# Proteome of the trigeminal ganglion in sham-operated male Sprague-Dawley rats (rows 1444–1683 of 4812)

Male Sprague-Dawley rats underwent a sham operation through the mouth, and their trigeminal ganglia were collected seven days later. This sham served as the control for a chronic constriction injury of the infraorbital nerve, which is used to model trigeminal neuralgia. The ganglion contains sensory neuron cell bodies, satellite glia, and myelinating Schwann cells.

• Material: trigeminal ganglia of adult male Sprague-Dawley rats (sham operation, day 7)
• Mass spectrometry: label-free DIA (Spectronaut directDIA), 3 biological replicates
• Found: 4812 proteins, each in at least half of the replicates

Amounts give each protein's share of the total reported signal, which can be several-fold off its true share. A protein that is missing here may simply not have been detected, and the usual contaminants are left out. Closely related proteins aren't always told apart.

1444. Pttg1ip, Pituitary tumor-transforming gene 1 protein-interacting protein [92 ppm]
1445. Slc12a5, Solute carrier family 12 member 5 [92 ppm]
1446. Sf3a3, Splicing factor 3a, subunit 3 [92 ppm]
1447. Art3, NAD(P)(+)--arginine ADP-ribosyltransferase [92 ppm]
1448. A0A8I5ZS45 [92 ppm]
1449. Tmed9, Transmembrane emp24 domain-containing protein 9 [92 ppm]
1450. Ndufb9, NADH dehydrogenase [ubiquinone] 1 beta subcomplex subunit 9 [92 ppm]
1451. Cpne3, Copine 3 [92 ppm]
1452. Bdh1, D-beta-hydroxybutyrate dehydrogenase, mitochondrial [92 ppm]
1453. Spcs2, Signal peptidase complex subunit 2 [92 ppm]
1454. Llgl1, Lethal(2) giant larvae protein homolog 1 [92 ppm]
1455. Lrrc47, Leucine rich repeat containing 47 [91 ppm]
1456. Cul3, Cullin-3 [91 ppm]
1457. Chp1, Calcineurin B homologous protein 1 [91 ppm]
1458. Fhl1, Four and a half LIM domains protein 1 [91 ppm]
1459. Ncam2, Neural cell adhesion molecule 2 [91 ppm]
1460. Snph, Syntaphilin [91 ppm]
1461. Them6, Protein THEM6 [91 ppm]
1462. Rab6b, Ras-related protein Rab-6B [91 ppm]
1463. Fmod, Fibromodulin [91 ppm]
1464. Papss1, Bifunctional 3'-phosphoadenosine 5'-phosphosulfate synthase 1 [91 ppm]
1465. Nherf2, Na(+)/H(+) exchange regulatory cofactor NHE-RF [90 ppm]
1466. Hgs, Hepatocyte growth factor-regulated tyrosine kinase substrate [90 ppm]
1467. Ak4, Adenylate kinase 4, mitochondrial [90 ppm]
1468. Sh3glb1, Endophilin-B1 [90 ppm]
1469. Nudcd2, NudC domain-containing protein 2 [90 ppm]
1470. Rangap1, Ran GTPase-activating protein 1 [90 ppm]
1471. Timm8a, Mitochondrial import inner membrane translocase subunit Tim8 A [90 ppm]
1472. Slc25a18, Mitochondrial glutamate carrier 2 [90 ppm]
1473. Asph, Aspartyl/asparaginyl beta-hydroxylase [90 ppm]
1474. Appl2, DCC-interacting protein 13-beta [90 ppm]
1475. Eif3f, Eukaryotic translation initiation factor 3 subunit F [90 ppm]
1476. Eps15l1, Epidermal growth factor receptor substrate 15-like 1 [90 ppm]
1477. Eef1a2, Elongation factor 1-alpha 2 [90 ppm]
1478. Gna13, Guanine nucleotide-binding protein subunit alpha-13 [90 ppm]
1479. Iqgap1, IQ motif containing GTPase activating protein 1 [89 ppm]
1480. Mt-nd4, NADH-ubiquinone oxidoreductase chain 4 [89 ppm]
1481. Plaa, Phospholipase A-2-activating protein [89 ppm]
1482. Map2k2, Dual specificity mitogen-activated protein kinase kinase 2 [89 ppm]
1483. Tspan2, Tetraspanin-2 [89 ppm]
1484. Suclg2, Succinate--CoA ligase [GDP-forming] subunit beta, mitochondrial [89 ppm]
1485. Stub1, E3 ubiquitin-protein ligase CHIP [89 ppm]
1486. Rabif, Guanine nucleotide exchange factor MSS4 [89 ppm]
1487. Il1rap, Interleukin-1 receptor accessory protein [89 ppm]
1488. Ubqln2, Ubiquilin 2 [89 ppm]
1489. Cd82, CD82 antigen [89 ppm]
1490. Pdap1, 28 kDa heat- and acid-stable phosphoprotein [89 ppm]
1491. Sh3kbp1, SH3 domain-containing kinase-binding protein 1 [89 ppm]
1492. Rap1b, Ras-related protein Rap-1b [89 ppm]
1493. Mccc1, Methylcrotonoyl-CoA carboxylase subunit alpha, mitochondrial [89 ppm]
1494. Rbx1, cullin-RING-type E3 NEDD8 transferase [89 ppm]
1495. Akr1b10, aldose reductase [88 ppm]
1496. Sec23a, Protein transport protein SEC23 [88 ppm]
1497. Usp9x, ubiquitinyl hydrolase 1 [88 ppm]
1498. Anp32a, Acidic leucine-rich nuclear phosphoprotein 32 family member A [88 ppm]
1499. Mvp, Major vault protein [88 ppm]
1500. Dclk2, Serine/threonine-protein kinase DCLK2 [88 ppm]
1501. Ank1, Ankyrin 1 [88 ppm]
1502. Drp2, Dystrophin-related protein 2 [88 ppm]
1503. Prune1, Exopolyphosphatase PRUNE1 [88 ppm]
1504. Ric8a, Chaperone Ric-8A [88 ppm]
1505. Denr, Density-regulated protein [88 ppm]
1506. Iqsec1, IQ motif and SEC7 domain-containing protein 1 [87 ppm]
1507. Amt, Aminomethyltransferase [87 ppm]
1508. Ezr, Ezrin [87 ppm]
1509. Idi1, Isopentenyl-diphosphate Delta-isomerase 1 [87 ppm]
1510. Ca3, Carbonic anhydrase 3 [87 ppm]
1511. Ufc1, Ubiquitin-fold modifier-conjugating enzyme 1 [87 ppm]
1512. Gmds, GDP-mannose 4,6 dehydratase [87 ppm]
1513. Mt-nd5, NADH-ubiquinone oxidoreductase chain 5 [87 ppm]
1514. Tjp2, Tight junction protein 2 [87 ppm]
1515. Tbcd, Tubulin-specific chaperone D [87 ppm]
1516. Picalm, Phosphatidylinositol-binding clathrin assembly protein [87 ppm]
1517. Ppa2, inorganic diphosphatase [87 ppm]
1518. Hyou1, Hypoxia up-regulated protein 1 [87 ppm]
1519. AABR07060872.1, Ig-like domain-containing protein [87 ppm]
1520. Ptbp1, Polypyrimidine tract-binding protein 1 [86 ppm]
1521. Ktn1, Kinectin 1 [86 ppm]
1522. Ogt, UDP-N-acetylglucosamine--peptide N-acetylglucosaminyltransferase 110 kDa subunit [86 ppm]
1523. Crbn, Protein cereblon [86 ppm]
1524. Tsg101, Tumor susceptibility gene 101 protein [86 ppm]
1525. B2RZD1 [86 ppm]
1526. Bles03, UPF0696 protein C11orf68 homolog [86 ppm]
1527. Plekha7, Pleckstrin homology domain containing A7 [86 ppm]
1528. Pmm1, Phosphomannomutase [86 ppm]
1529. Ehd1, EH domain-containing protein 1 [86 ppm]
1530. Rars1, Arginine--tRNA ligase, cytoplasmic [86 ppm]
1531. Cryl1, Lambda-crystallin homolog [86 ppm]
1532. Nono, Non-POU domain-containing octamer-binding protein [86 ppm]
1533. Dock9, Dedicator of cytokinesis 9 [86 ppm]
1534. Stat3, Signal transducer and activator of transcription 3 [86 ppm]
1535. Sri, ADAM metallopeptidase domain 22 [86 ppm]
1536. Scfd1, Sec1 family domain-containing protein 1 [86 ppm]
1537. Isyna1, Inositol-3-phosphate synthase 1 [86 ppm]
1538. Lims1, LIM and senescent cell antigen-like-containing domain protein [86 ppm]
1539. Abhd16a, Phosphatidylserine lipase ABHD16A [86 ppm]
1540. Nt5dc3, 5'-nucleotidase domain containing 3 [86 ppm]
1541. Rnf25, Ring finger protein 25 [85 ppm]
1542. Nipsnap1, Nipsnap homolog 1 [85 ppm]
1543. Me2, Malic enzyme [85 ppm]
1544. Mtap, S-methyl-5'-thioadenosine phosphorylase [85 ppm]
1545. Sf3b3, Splicing factor 3B subunit 3 [85 ppm]
1546. Mapk12, Mitogen-activated protein kinase 12 [85 ppm]
1547. Paox, Polyamine oxidase [85 ppm]
1548. Sntb2, Beta-2-syntrophin [85 ppm]
1549. Mcu, Calcium uniporter protein [84 ppm]
1550. Renbp, N-acylglucosamine 2-epimerase [84 ppm]
1551. Aip, AH receptor-interacting protein [84 ppm]
1552. Thtpa, Thiamine-triphosphatase [84 ppm]
1553. Api5, Apoptosis inhibitor 5 [84 ppm]
1554. Mpp2, MAGUK p55 subfamily member 2 [84 ppm]
1555. Ddx17, RNA helicase [84 ppm]
1556. Nans, N-acetylneuraminate-9-phosphate synthase [84 ppm]
1557. Ap1m1, AP-1 complex subunit mu-1 [84 ppm]
1558. Dnajc10, DnaJ homolog subfamily C member 10 [84 ppm]
1559. Ampd2, AMP deaminase 2 [84 ppm]
1560. Rdh11, NADP-retinol dehydrogenase [84 ppm]
1561. Ndrg3, Protein NDRG3 [84 ppm]
1562. Abhd3, Phospholipase ABHD3 [83 ppm]
1563. Btf3l4, Transcription factor BTF3 [83 ppm]
1564. Snx1, Sorting nexin-1 [83 ppm]
1565. Cars1, Cysteine--tRNA ligase, cytoplasmic [83 ppm]
1566. Nln, Neurolysin, mitochondrial [83 ppm]
1567. Jpt2, Jupiter microtubule associated homolog 2 [83 ppm]
1568. Pcbp3, Poly(rC) binding protein 3 [83 ppm]
1569. Ppp2r5b, Serine/threonine-protein phosphatase 2A 56 kDa regulatory subunit beta isoform [83 ppm]
1570. Spr, Sepiapterin reductase [83 ppm]
1571. Psmd12, 26S proteasome non-ATPase regulatory subunit 12 [83 ppm]
1572. Cd44, CD44 antigen [83 ppm]
1573. Parva, Alpha-parvin [83 ppm]
1574. Mat2a, S-adenosylmethionine synthase isoform type-2 [83 ppm]
1575. Pggt1b, Geranylgeranyl transferase type-1 subunit beta [83 ppm]
1576. Ide, Insulin-degrading enzyme [83 ppm]
1577. Eif3b, Eukaryotic translation initiation factor 3 subunit B [82 ppm]
1578. Aarsd1, Alanyl-tRNA editing protein Aarsd1 [82 ppm]
1579. Tmod2, Tropomodulin-2 [82 ppm]
1580. Alyref, Aly/REF export factor [82 ppm]
1581. Adpgk, ADP-dependent glucokinase [82 ppm]
1582. Lama5, Laminin subunit alpha-5 [82 ppm]
1583. Ttc4, Tetratricopeptide repeat domain 4 [82 ppm]
1584. Acad9, Complex I assembly factor ACAD9, mitochondrial [82 ppm]
1585. Bgn, Biglycan [82 ppm]
1586. Gcdh, Glutaryl-CoA dehydrogenase, mitochondrial [82 ppm]
1587. Ndufc2, NADH dehydrogenase [ubiquinone] 1 subunit C2 [82 ppm]
1588. Khdrbs1, KH domain-containing, RNA-binding, signal transduction-associated protein 1 [82 ppm]
1589. Hnrnpr, Heterogeneous nuclear ribonucleoprotein Q [82 ppm]
1590. Rad50, DNA repair protein RAD50 [81 ppm]
1591. Eif6, Eukaryotic translation initiation factor 6 [81 ppm]
1592. Twf2, Twinfilin actin-binding protein 2 [81 ppm]
1593. Ablim2, Actin-binding LIM protein 2 [81 ppm]
1594. Copg1, Coatomer subunit gamma-1 [81 ppm]
1595. Snx6, Sorting nexin [81 ppm]
1596. Enpp4, bis(5'-adenosyl)-triphosphatase [81 ppm]
1597. Rhot1, Ras homolog gene family member T1 [81 ppm]
1598. Pdxp, Chronophin [81 ppm]
1599. Cc2d1b, Coiled-coil and C2 domain-containing protein 1B [81 ppm]
1600. A0A8J8XL70 [81 ppm]
1601. Rem2, GTP-binding protein REM 2 [80 ppm]
1602. C9, Complement component C9 [80 ppm]
1603. Psmc1, 26S proteasome regulatory subunit 4 [80 ppm]
1604. Mthfd1l, Monofunctional C1-tetrahydrofolate synthase, mitochondrial [80 ppm]
1605. Ptpra, Receptor-type tyrosine-protein phosphatase alpha [80 ppm]
1606. Actr1b, Actin related protein 1B [80 ppm]
1607. Psmd7, Proteasome 26S subunit, non-ATPase 7 [80 ppm]
1608. Cyfip2, Cytoplasmic FMR1-interacting protein [80 ppm]
1609. Pdcd6, Programmed cell death protein 6 [80 ppm]
1610. Bag6, Large proline-rich protein BAG6 [80 ppm]
1611. Eif2s3, Eukaryotic translation initiation factor 2 subunit 3, X-linked [80 ppm]
1612. Pde6d, Retinal rod rhodopsin-sensitive cGMP 3',5'-cyclic phosphodiesterase subunit delta [80 ppm]
1613. Csad, Cysteine sulfinic acid decarboxylase [79 ppm]
1614. Eif1ax, Eukaryotic translation initiation factor 4C [79 ppm]
1615. Hip1r, Huntingtin interacting protein 1 related [79 ppm]
1616. Paip1, Polyadenylate-binding protein-interacting protein 1 [79 ppm]
1617. Ctnnd1, Catenin delta 1 [79 ppm]
1618. Cdh13, Cadherin-13 [79 ppm]
1619. Srsf2, Serine/arginine-rich splicing factor 2 [79 ppm]
1620. Itgav, Integrin alpha-V [79 ppm]
1621. Pafah1b3, Platelet-activating factor acetylhydrolase IB subunit alpha1 [79 ppm]
1622. Brox, BRO1 domain-containing protein BROX [79 ppm]
1623. Mgst1, Microsomal glutathione S-transferase 1 [79 ppm]
1624. Ablim1, Actin-binding LIM protein 1 [79 ppm]
1625. Mpi, Mannose-6-phosphate isomerase [79 ppm]
1626. Ppm1a, Protein phosphatase 1A [79 ppm]
1627. Rasa1, Ras GTPase-activating protein 1 [79 ppm]
1628. Scn8a, Sodium channel protein type 8 subunit alpha [78 ppm]
1629. Mapk8ip3, Mitogen-activated protein kinase 8 interacting protein 3 [78 ppm]
1630. Lmnb2, Lamin B2 [78 ppm]
1631. Dnaja1, DnaJ homolog subfamily A member 1 [78 ppm]
1632. Arcn1, Coatomer subunit delta [78 ppm]
1633. Fam177a1, Family with sequence similarity 177, member A1 [78 ppm]
1634. Usp8, Ubiquitin carboxyl-terminal hydrolase 8 [78 ppm]
1635. Lonp1, Lon protease homolog, mitochondrial [78 ppm]
1636. Naxd, ATP-dependent (S)-NAD(P)H-hydrate dehydratase [78 ppm]
1637. Dpy19l1, Protein C-mannosyl-transferase DPY19L1 [78 ppm]
1638. Nceh1, Neutral cholesterol ester hydrolase 1 [78 ppm]
1639. Npepl1, Aminopeptidase-like 1 [78 ppm]
1640. Rab3a, Ras-related protein Rab-3A [78 ppm]
1641. Apex1, DNA repair nuclease/redox regulator APEX1 [78 ppm]
1642. Gdpd1, Lysophospholipase D GDPD1 [78 ppm]
1643. Psmd1, 26S proteasome non-ATPase regulatory subunit 1 [78 ppm]
1644. Bcam, Basal cell adhesion molecule [78 ppm]
1645. Erlin2, Erlin-2 [78 ppm]
1646. Acsl1, Long-chain-fatty-acid--CoA ligase 1 [78 ppm]
1647. Nckipsd, NCK interacting protein with SH3 domain [78 ppm]
1648. Serpina3n, Serine protease inhibitor A3N [78 ppm]
1649. Mon2, Protein MON2 homolog [77 ppm]
1650. Kyat1, Kynurenine--oxoglutarate transaminase 1 [77 ppm]
1651. Rps7, Small ribosomal subunit protein eS7 [77 ppm]
1652. Ankfy1, Ankyrin repeat and FYVE domain containing 1 [77 ppm]
1653. Syncrip, Heterogeneous nuclear ribonucleoprotein Q [77 ppm]
1654. Dysf, Dysferlin [77 ppm]
1655. Kank2, KN motif and ankyrin repeat domain-containing protein 2 [77 ppm]
1656. Ces1c, Carboxylesterase 1C [77 ppm]
1657. Dync1i1, Cytoplasmic dynein 1 intermediate chain 1 [77 ppm]
1658. Septin6, Septin [77 ppm]
1659. Sh3bgrl2, SH3 domain-binding glutamic acid-rich-like protein [77 ppm]
1660. Eif3m, Eukaryotic translation initiation factor 3 subunit M [77 ppm]
1661. A0A8I6GG04 [77 ppm]
1662. Dctn4, Dynactin subunit 4 [77 ppm]
1663. Metap2, Methionine aminopeptidase 2 [77 ppm]
1664. Ykt6, Synaptobrevin homolog YKT6 [76 ppm]
1665. Hspb8, Heat shock protein beta-8 [76 ppm]
1666. Plcg1, 1-phosphatidylinositol 4,5-bisphosphate phosphodiesterase gamma-1 [76 ppm]
1667. Pithd1, PITH domain-containing protein 1 [76 ppm]
1668. Nutf2, Nuclear transport factor 2 [76 ppm]
1669. Otud7b, ubiquitinyl hydrolase 1 [76 ppm]
1670. Bckdhb, 2-oxoisovalerate dehydrogenase subunit beta, mitochondrial [76 ppm]
1671. Abca2, ATP-binding cassette sub-family A member 2 [76 ppm]
1672. Mtfr1l, Mitochondrial fission regulator 1-like [76 ppm]
1673. Puf60, Poly(U)-binding-splicing factor PUF60 [76 ppm]
1674. Emb, Embigin [76 ppm]
1675. Chmp2b, Charged multivesicular body protein 2B [76 ppm]
1676. Snta1, Alpha-1-syntrophin [76 ppm]
1677. Alad, Delta-aminolevulinic acid dehydratase [76 ppm]
1678. Hectd1, E3 ubiquitin-protein ligase [76 ppm]
1679. Lypla1, Acyl-protein thioesterase 1 [76 ppm]
1680. Psmc6, 26S proteasome regulatory subunit 10B [75 ppm]
1681. Grhpr, Glyoxylate reductase/hydroxypyruvate reductase [75 ppm]
1682. Fn3krp, protein-ribulosamine 3-kinase [75 ppm]
1683. Sec11a, Signal peptidase complex catalytic subunit SEC11A [75 ppm]